# GADD45A (Growth arrest and DNA damage-inducible protein GADD45 alpha) in Homo sapiens [P24522]

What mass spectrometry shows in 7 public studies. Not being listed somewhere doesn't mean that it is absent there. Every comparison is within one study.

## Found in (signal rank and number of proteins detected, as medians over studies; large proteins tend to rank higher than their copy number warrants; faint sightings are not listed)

  MD55A3 cells  no. 3800 of 7700 (1 study)

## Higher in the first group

  MG132 vs DMSO in complete medium [human HEK293T cells]: quantified only in MG132 complete (n=4)
  MG132 vs DMSO in cysteine-free medium [human HEK293T cells]: quantified only in MG132 cys-free (n=4)
  elesclomol with CuCl2 vs vehicle (DMSO) [human HT-1080 fibrosarcoma cells]: 7.2-fold (n=3)
  10 mM FAC with copper vs untreated [human Huh7 hepatoma cells]: 4-fold (n=4)
  10 mM FAC with copper vs 10 mM FAC alone [human Huh7 hepatoma cells]: 3.1-fold (n=4)
  8 uM Bortezomib (4 h) vs untreated, senescent cells [human IMR90 lung fibroblasts]: quantified only in Senescent + Bortezomib (n=4)
  compound T (48 h) vs DMSO [human PC3 cells]: 2.1-fold (n=3)

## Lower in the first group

  day 3 vs day 0 of neuronal induction, 2D culture [human ReNcell neural stem cells differentiated into neurons]: 5-fold (n=2)
  day 8 vs day 0 of neuronal induction, 2D culture [human ReNcell neural stem cells differentiated into neurons]: 2.9-fold (n=2)
  day 3 vs day 0 of neuronal induction, 3D culture [human ReNcell neural stem cells differentiated into neurons]: 2.1-fold (n=2)
  day 8 vs day 0 of neuronal induction, 3D culture [human ReNcell neural stem cells differentiated into neurons]: 1.7-fold (n=2)
  day 18 vs day 0 of neuronal induction, 3D culture [human ReNcell neural stem cells differentiated into neurons]: 1.4-fold (n=2)